## Equus caballus MCEE (methylmalonyl CoA epimerase)

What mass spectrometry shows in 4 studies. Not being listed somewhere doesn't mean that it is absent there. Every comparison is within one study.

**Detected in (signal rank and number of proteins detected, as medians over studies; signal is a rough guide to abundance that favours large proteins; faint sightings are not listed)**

right atrium [rank 660 of 3900 (2 studies, 410 to 920)]
left ventricle [rank 780 of 3600 (2 studies, 400 to 1200)]
left atrium [rank 830 of 3100 (3 studies, 480 to 1000)]
right ventricle [rank 1100 of 4600 (1 study)]
superficial digital flexor tendon [rank 3000 of 4600 (1 study)]